== Nicotinamide nucleotide transhydrogenase 2 (si:ch1073-139a18.1) in Danio rerio ==

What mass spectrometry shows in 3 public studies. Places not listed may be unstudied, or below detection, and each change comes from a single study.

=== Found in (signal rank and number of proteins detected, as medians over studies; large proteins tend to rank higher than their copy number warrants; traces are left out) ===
* heart | rank 65 of 1200 (1 study)
* heart ventricle | rank 97 of 440 (1 study)

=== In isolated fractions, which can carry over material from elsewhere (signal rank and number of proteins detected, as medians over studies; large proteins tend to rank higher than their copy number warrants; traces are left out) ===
* skeletal muscle, mitochondria | rank 38 of 1100 (1 study)
* heart ventricle, half-decellularized extracellular matrix | rank 73 of 370 (1 study)
* heart ventricle, decellularized extracellular matrix | rank 82 of 360 (1 study)